Title: MYH7 (Equus caballus myosin, heavy chain 7, cardiac muscle, beta (MYH7), mRNA.) in Equus caballus

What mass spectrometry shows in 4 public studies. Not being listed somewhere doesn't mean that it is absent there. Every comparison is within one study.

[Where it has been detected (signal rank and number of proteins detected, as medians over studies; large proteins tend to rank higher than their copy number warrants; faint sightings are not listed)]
right ventricle; rank 10 of 4600 (1 study)
gluteal muscle; rank 20 of 310 (1 study)
left ventricle; rank 100 of 3600 (2 studies, 1 to 200)
right atrium; rank 140 of 3900 (2 studies, 11 to 260)
left atrium; rank 160 of 3100 (3 studies, 1 to 1100)